# PGRP-SB1 – Peptidoglycan-recognition protein SB1, Drosophila melanogaster [Q70PY2]

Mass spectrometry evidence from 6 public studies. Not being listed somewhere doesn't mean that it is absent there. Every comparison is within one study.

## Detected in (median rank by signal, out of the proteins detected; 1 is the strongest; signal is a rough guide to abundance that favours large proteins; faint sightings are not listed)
- head; rank 2500 of 5300 (3 studies, 2100 to 3600)
- prepupa; rank 4100 of 6900 (1 study)

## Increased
- P. entomophila infection (16 h) vs uninfected — dissected guts of adult male Drosophila melanogaster — 4.6× (n=5)
- P. entomophila infection (16 h) vs uninfected — dissected guts of adult female Drosophila melanogaster — 31× (n=5)
- heterozygous dilp1 mutation vs mtDNA mutator alone — whole third instar Drosophila melanogaster larvae — 1.6× (n=4)

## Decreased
- Lsp2 knockdown vs control — Drosophila melanogaster prepupae — 1.8× (n=6)